Title: ERV46, Endoplasmic reticulum-Golgi intermediate compartment protein, Candida albicans

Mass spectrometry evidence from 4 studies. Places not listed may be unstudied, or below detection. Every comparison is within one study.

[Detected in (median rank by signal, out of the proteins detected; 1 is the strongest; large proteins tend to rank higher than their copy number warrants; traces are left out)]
cultured cells  no. 1400 of 3600 (3 studies, 990 to 1800)
bone marrow-derived macrophages (Mus musculus with Candida albicans)  no. 3800 of 9300 (1 study)

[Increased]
Lee medium vs YNB minimal medium, in Candida albicans SC5314 cells: 3.1-fold (n=4)
Spider medium vs YNB minimal medium, in Candida albicans SC5314 cells: 2.7-fold (n=4)